# Ntrk1 (High affinity nerve growth factor receptor) in Rattus norvegicus

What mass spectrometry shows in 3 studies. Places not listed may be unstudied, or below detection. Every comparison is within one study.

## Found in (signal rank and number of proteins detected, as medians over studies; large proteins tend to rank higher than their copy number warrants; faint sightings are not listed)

cultured neuronal cells [no. 3400 of 6300 (1 study)]
INS-1E cells [no. 5500 of 10000 (1 study)]

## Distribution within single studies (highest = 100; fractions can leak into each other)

fractions of INS-1E cells: membranes 100, nucleus 47, whole 47, cytoplasm 10

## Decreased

thapsigargin 200 nM (4 h) vs untreated, in rat INS-1E insulinoma cells: 2.8x (n=2)
thapsigargin 200 nM (16 h) vs untreated, in rat INS-1E insulinoma cells: 6x (n=2)
thapsigargin 200 nM (24 h) vs untreated, in rat INS-1E insulinoma cells: 6.3x (n=2)

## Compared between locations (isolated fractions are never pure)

cytoplasm vs total lysate, in Rattus norvegicus INS-1E cells: 6.9x lower (n=3)
membrane fraction vs total lysate, in Rattus norvegicus INS-1E cells: 1.8x higher (n=3)